Bos taurus NCBP1 Nuclear cap binding protein subunit 1

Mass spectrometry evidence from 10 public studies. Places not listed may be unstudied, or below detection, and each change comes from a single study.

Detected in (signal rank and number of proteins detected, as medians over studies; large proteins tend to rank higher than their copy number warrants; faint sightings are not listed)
* granulosa cells  #1700 of 4100 (1 study)
* submandibular gland  #1500 of 3100 (1 study)
* blastocyst  #1200 of 2000 (1 study)
* MDBK cells  #1800 of 3100 (1 study)
* rumen epithelium  #1700 of 3000 (1 study)
* kidney  #2300 of 5200 (1 study)
* MDBK cells (Bos taurus with Caprine alphaherpesvirus 1)  #1800 of 3100 (1 study)
* arcuate nucleus  #2200 of 4300 (1 study)
* anterior pituitary  #2100 of 3800 (1 study)
* testis  #3000 of 4400 (1 study)

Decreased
* conventional differentiation medium vs undifferentiated myoblasts in myoblast medium — primary bovine myoblast lines derived from skeletal muscle and expanded in culture — 1.6× (n=2)